== At4g37310 (cytochrome P450, family 81, subfamily H, polypeptide 1) in Arabidopsis thaliana ==

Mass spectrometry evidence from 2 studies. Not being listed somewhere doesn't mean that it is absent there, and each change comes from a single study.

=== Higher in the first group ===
snap33-1 mutant vs wild type [12-day-old Arabidopsis thaliana seedlings]: 3.9-fold (n=3)
nitrogen starvation vs control with nitrogen, in atg5 knockout [Arabidopsis thaliana plants]: 4.3-fold (n=4)
nitrogen starvation vs control with nitrogen, in atg7 knockout [Arabidopsis thaliana plants]: 2.1-fold (n=4)
nitrogen starvation vs control with nitrogen, in atg8 nine-gene mutant [Arabidopsis thaliana plants]: 8-fold (n=4)